## NCL Nucleolin in Canis lupus

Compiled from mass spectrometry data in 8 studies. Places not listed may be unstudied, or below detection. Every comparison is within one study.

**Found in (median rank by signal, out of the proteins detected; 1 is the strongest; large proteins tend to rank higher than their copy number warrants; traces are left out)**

* SI-6 cells (Canis lupus familiaris with Influenza A virus): rank 26 of 1300 (1 study)
* MDCK cells (Canis lupus familiaris with Influenza A virus): rank 31 of 1300 (1 study)
* endothelial colony-forming cells: rank 140 of 7200 (1 study)
* mammary tumor: rank 600 of 2000 (1 study)

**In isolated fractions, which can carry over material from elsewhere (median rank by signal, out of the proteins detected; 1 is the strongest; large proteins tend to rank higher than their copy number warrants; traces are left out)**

* MDCK cells, extracellular vesicles: rank 86 of 780 (1 study)
* adipose-derived mesenchymal stem cells, culture medium: rank 78 of 580 (2 studies, 54 to 100)
* duodenum, mucus: rank 410 of 3300 (1 study)
* dog uterine stromal cells, extracellular vesicles: rank 340 of 2200 (1 study)
* jejunum, mucus: rank 440 of 3500 (1 study)
* ileum, mucus: rank 430 of 3100 (1 study)
* cecum, mucus: rank 550 of 2700 (1 study)
* distal colon, mucus: rank 660 of 3600 (1 study)
* proximal colon, mucus: rank 640 of 3200 (1 study)